== Cavia porcellus Inositol polyphosphate-5-phosphatase F (INPP5F) ==

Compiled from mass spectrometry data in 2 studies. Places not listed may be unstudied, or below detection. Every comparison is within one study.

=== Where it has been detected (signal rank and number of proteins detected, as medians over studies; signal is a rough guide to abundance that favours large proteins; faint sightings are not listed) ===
  retina [no. 1600 of 6600 (1 study)]
  choroid [no. 3800 of 6700 (1 study)]

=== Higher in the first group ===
  left ventricle free wall of guinea pig hearts | aortic constriction plus isoproterenol heart failure vs sham control | 1.8× (n=4)